# Rattus norvegicus C-X-C motif chemokine 14 (Cxcl14) [Q8K453]

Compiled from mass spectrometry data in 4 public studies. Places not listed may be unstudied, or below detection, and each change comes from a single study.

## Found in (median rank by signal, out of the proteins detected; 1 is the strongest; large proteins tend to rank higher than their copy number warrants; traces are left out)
* neurointermediate lobe of pituitary; no. 3400 of 7400 (2 studies, 3200 to 3700)
* frontal cortex; no. 4200 of 6700 (1 study)

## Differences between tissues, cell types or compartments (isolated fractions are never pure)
* femoral bone tissue of rats; defect callus with scaffold vs contralateral bone, non-diabetic rats, 21 days: 4-fold lower (n=4)